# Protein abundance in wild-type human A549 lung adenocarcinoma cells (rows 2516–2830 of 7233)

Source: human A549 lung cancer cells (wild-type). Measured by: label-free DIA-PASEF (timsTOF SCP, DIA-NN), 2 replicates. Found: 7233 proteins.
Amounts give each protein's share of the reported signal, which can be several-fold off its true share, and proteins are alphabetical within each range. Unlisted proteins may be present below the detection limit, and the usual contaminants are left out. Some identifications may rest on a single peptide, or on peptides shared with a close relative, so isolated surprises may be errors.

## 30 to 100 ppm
A1CF [Q9NQ94]
AAK1 [Q2M2I8]
AAMDC [Q9H7C9]
ABCC3 [O15438]
ABCC4 [O15439]
ABCF3 [Q9NUQ8]
ABR [Q12979]
ACAP2 [Q15057]
ACOT13 [Q9NPJ3]
ACTL6A [O96019]
ACYP1 [P07311]
ADPGK [Q9BRR6]
AGPAT2 [O15120]
AKAP1 [Q92667]
AKAP13 [Q12802]
ALDH5A1 [P51649]
ALKBH5 [Q6P6C2]
AMPD2 [Q01433]
ANAPC1 [Q9H1A4]
ANKFY1 [Q9P2R3]
APPL2 [Q8NEU8]
ARFGEF1 [Q9Y6D6]
ARHGAP45 [Q92619]
ARHGEF7 [Q14155]
ARL3 [P36405]
ARMC1 [Q9NVT9]
ARRB2 [P32121]
ARSL [P51690]
ASF1A [Q9Y294]
ATG9A [Q7Z3C6]
ATP1A2 [P50993]
ATP1A4 [Q13733]
ATP2B4 [P23634]
ATP6AP2 [O75787]
AXL [P30530]
BCAT1 [P54687]
BLMH [Q13867]
BUB1B [O60566]
C11orf54 [Q9H0W9]
C8orf82 [Q6P1X6]
CASP8AP2 [Q9UKL3]
CAVIN3 [Q969G5]
CCAR2 [Q8N163]
CCDC25 [Q86WR0]
CELF1 [Q92879]
CEMIP2 [Q9UHN6]
CHCHD6 [Q9BRQ6]
CHMP1A [Q9HD42]
CHMP7 [Q8WUX9]
CILK1 [Q9UPZ9]
CLN8 [Q9UBY8]
CNTLN [Q9NXG0]
COA7 [Q96BR5]
COG4 [Q9H9E3]
COQ7 [Q99807]
COQ9 [O75208]
CSK [P41240]
CSNK2A3 [Q8NEV1]
CST3 [P01034]
CSTF1 [Q05048]
CUL2 [Q13617]
CUL5 [Q93034]
CYBRD1 [Q53TN4]
DDX21 [Q9NR30]
DDX23 [Q9BUQ8]
DDX3Y [O15523]
DHX29 [Q7Z478]
EEA1 [Q15075]
EIF2B2 [P49770]
EIF4A2 [Q14240]
EMC6 [Q9BV81]
EML2 [O95834]
EPDR1 [Q9UM22]
EPHB2 [P29323]
EPN3 [Q9H201]
EXOSC6 [Q5RKV6]
FAM107B [Q9H098]
FAM91A1 [Q658Y4]
FBXO30 [Q8TB52]
FHL1 [Q13642]
FJX1 [Q86VR8]
FNTA [P49354]
GADD45GIP1 [Q8TAE8]
GDAP1 [Q8TB36]
GFM2 [Q969S9]
GGT3P [A6NGU5]
GLG1 [Q92896]
GMFB [P60983]
GMFG [O60234]
GNA12 [Q03113]
GNL1 [P36915]
GOLGA3 [Q08378]
GOLGA7 [Q7Z5G4]
GPAA1 [O43292]
GPKOW [Q92917]
GRWD1 [Q9BQ67]
GTF3C2 [Q8WUA4]
GTPBP6 [O43824]
GYG1 [P46976]
GYS1 [P13807]
HABP4 [Q5JVS0]
HCFC1 [P51610]
HDDC3 [Q8N4P3]
HMGCL [P35914]
HNRNPCL1 [O60812]
HNRNPH2 [P55795]
IDI1 [Q13907]
IGF1R [P08069]
IKBIP [Q70UQ0]
IL18 [Q14116]
ITGB4 [P16144]
ITPA [Q9BY32]
KDM4A [O75164]
KDM4B [O94953]
KIF11 [P52732]
KIFBP [Q96EK5]
KLHDC10 [Q6PID8]
KLHL7 [Q8IXQ5]
KPNA1 [P52294]
KPNA3 [O00505]
L3HYPDH [Q96EM0]
LAMB1 [P07942]
LAMP2 [P13473]
LARS2 [Q15031]
LDAH [Q9H6V9]
LGALS8 [O00214]
LIMA1 [Q9UHB6]
LRBA [P50851]
LTBP3 [Q9NS15]
LYPLAL1 [Q5VWZ2]
LZIC [Q8WZA0]
MAN2A1 [Q16706]
MARCKSL1 [P49006]
MARK2 [Q7KZI7]
MAT1A [Q00266]
MEAK7 [Q6P9B6]
METAP1 [P53582]
METTL16 [Q86W50]
MIA3 [Q5JRA6]
MID1 [O15344]
MIEN1 [Q9BRT3]
MINPP1 [Q9UNW1]
MKRN2 [Q9H000]
MPP7 [Q5T2T1]
MPZL1 [O95297]
MRPL17 [Q9NRX2]
MRPL44 [Q9H9J2]
MRPS11 [P82912]
MRPS24 [Q96EL2]
MSH2 [P43246]
MTA2 [O94776]
MTA3 [Q9BTC8]
MYO6 [Q9UM54]
NASP [P49321]
NBAS [A2RRP1]
NDUFA12 [Q9UI09]
NDUFA3 [O95167]
NEIL3 [Q8TAT5]
NELFCD [Q8IXH7]
NFATC1 [O95644]
NFATC3 [Q12968]
NFKB2 [Q00653]
NLRP2 [Q9NX02]
NOB1 [Q9ULX3]
NOP16 [Q9Y3C1]
NPHP4 [O75161]
NQO2 [P16083]
NR3C1 [P04150]
NT5C3B [Q969T7]
NTMT1 [Q9BV86]
NUDT1 [P36639]
NUDT3 [O95989]
NYNRIN [Q9P2P1]
OGT [O15294]
P4HA2 [O15460]
PAAF1 [Q9BRP4]
PALM2AKAP2 [Q9Y2D5]
PARD3 [Q8TEW0]
PARS2 [Q7L3T8]
PCBD2 [Q9H0N5]
PCCA [P05165]
PCTP [Q9UKL6]
PDE1C [Q14123]
PDIA5 [Q14554]
PDXP [Q96GD0]
PFDN1 [O60925]
PFDN4 [Q9NQP4]
PFDN5 [Q99471]
PFDN6 [O15212]
PHF5A [Q7RTV0]
PHKB [Q93100]
PI4K2A [Q9BTU6]
PIGK [Q92643]
PIH1D1 [Q9NWS0]
PKP3 [Q9Y446]
PLCD3 [Q8N3E9]
PLOD1 [Q02809]
POGLUT1 [Q8NBL1]
POLR1C [O15160]
PPM1A [P35813]
PPP1R12B [O60237]
PPP1R9B [Q96SB3]
PPP2R5D [Q14738]
PPP4R2 [Q9NY27]
PPP6R3 [Q5H9R7]
PPT1 [P50897]
PQBP1 [O60828]
PRKCI [P41743]
PRPF6 [O94906]
PRXL2A [Q9BRX8]
PRXL2C [Q7RTV5]
PTCD1 [O75127]
PTK2 [Q05397]
PTMA [P06454]
PTRH1 [Q86Y79]
PURB [Q96QR8]
PUS1 [Q9Y606]
PXN [P49023]
QPCTL [Q9NXS2]
RABGAP1 [Q9Y3P9]
RAD23A [P54725]
RAE1 [P78406]
RBBP4 [Q09028]
RBM14 [Q96PK6]
RBM25 [P49756]
RBM47 [A0AV96]
RBMS2 [Q15434]
RHOF [Q9HBH0]
RIDA [P52758]
RNF213 [Q63HN8]
RNPS1 [Q15287]
RPRD1B [Q9NQG5]
RPS27A [P62979]
RPS29 [P62273]
RRAGB [Q5VZM2]
RRP9 [O43818]
SAMHD1 [Q9Y3Z3]
SCARB2 [Q14108]
SCPEP1 [Q9HB40]
SDF2L1 [Q9HCN8]
SDHC [Q99643]
SDK1 [Q7Z5N4]
SDR39U1 [Q9NRG7]
SEC24B [O95487]
SETD7 [Q8WTS6]
SF1 [Q15637]
SFT2D3 [Q587I9]
SH2D4A [Q9H788]
SIAE [Q9HAT2]
SIK1B [A0A0B4J2F2]
SIRT5 [Q9NXA8]
SLC35A4 [L0R6Q1]
SLC39A11 [Q8N1S5]
SLC4A7 [Q9Y6M7]
SLC67A1 [Q96BI1]
SMARCC2 [Q8TAQ2]
SMARCE1 [Q969G3]
SMG8 [Q8ND04]
SMIM20 [Q8N5G0]
SNAP23 [O00161]
SNTB2 [Q13425]
SNX15 [Q9NRS6]
SPINT2 [O43291]
SPRYD7 [Q5W111]
SRCAP [Q6ZRS2]
STARD3NL [O95772]
STK25 [O00506]
STK32C [Q86UX6]
STK38L [Q9Y2H1]
STRN [O43815]
STX18 [Q9P2W9]
STXBP1 [P61764]
SULT1A1 [P50225]
SURF1 [Q15526]
TACC1 [O75410]
TAOK1 [Q7L7X3]
TBCC [Q15814]
TBCE [Q15813]
TGOLN2 [O43493]
THOC6 [Q86W42]
THUMPD1 [Q9NXG2]
TIA1 [P31483]
TIMM10 [P62072]
TIMM21 [Q9BVV7]
TIMM29 [Q9BSF4]
TMEM11 [P17152]
TMEM167A [Q8TBQ9]
TMEM214 [Q6NUQ4]
TMEM38B [Q9NVV0]
TNFAIP2 [Q03169]
TNPO3 [Q9Y5L0]
TRIOBP [Q9H2D6]
TRIP11 [Q15643]
TRUB1 [Q8WWH5]
TXNRD2 [Q9NNW7]
U2AF2 [P26368]
U2SURP [O15042]
UBE2G1 [P62253]
UQCR10 [Q9UDW1]
USP15 [Q9Y4E8]
USP24 [Q9UPU5]
USP9Y [O00507]
VPS36 [Q86VN1]
WASHC2A [Q641Q2]
WDR5 [P61964]
WDR82 [Q6UXN9]
WRN [Q14191]
XPOT [O43592]
YIF1A [O95070]
ZAP70 [P43403]
ZC3H15 [Q8WU90]
ZC3HAV1L [Q96H79]
ZC3HC1 [Q86WB0]
ZNF185 [O15231]
ZNF396 [Q96N95]